## Malonyl CoA-acyl carrier protein transacylase, mitochondrial (MCT1), Saccharomyces cerevisiae

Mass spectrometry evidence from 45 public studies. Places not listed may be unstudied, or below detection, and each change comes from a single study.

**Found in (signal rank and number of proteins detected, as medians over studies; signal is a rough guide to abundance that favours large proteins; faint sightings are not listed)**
• cultured cells	#1900 of 3600 (34 studies, middle half 1600 to 2300)

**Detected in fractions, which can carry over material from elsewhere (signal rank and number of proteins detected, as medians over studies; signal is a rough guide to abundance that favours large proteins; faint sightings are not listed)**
• cultured cells, mitochondria	#620 of 2700 (4 studies, 340 to 850)
• cultured cells, nucleus	#820 of 3300 (1 study)

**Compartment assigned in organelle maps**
• mitochondrion	yeast cells

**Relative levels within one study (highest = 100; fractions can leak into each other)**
• fractions of cultured cells: 3,000 g pellet 100, 1,000 g pellet 84, 6,000 g pellet 19

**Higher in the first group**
• tunicamycin (4 h) vs untreated — wild-type Saccharomyces cerevisiae cells grown in SCD medium — 1.9-fold (n=4)
• rpn4 deletion vs wild type, both untreated — wild-type Saccharomyces cerevisiae cells grown in SCD medium — 1.7-fold (n=4)
• Hsf1 depletion with Msn2/Msn4 deletion vs wild type, at 42 °C for 60 min — Saccharomyces cerevisiae cells — 2.2-fold (n=3)
• rrp6 deletion vs wild type, both naive — Saccharomyces cerevisiae BY4741 rrp6 deletion cells vs Saccharomyces cerevisiae BY4741 wild-type cells — 1.7-fold (n=4)
• ethanol vs glucose as carbon source, wild type — Saccharomyces cerevisiae cells — 1.9-fold (n=4)

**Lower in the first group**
• ups1Δ vs wild type — Saccharomyces cerevisiae cells grown in synthetic complete glucose medium — 2-fold (n=4)
• oleate vs glucose as carbon source — whole cells of Saccharomyces cerevisiae strain BY4741 — 1.8-fold (n=4)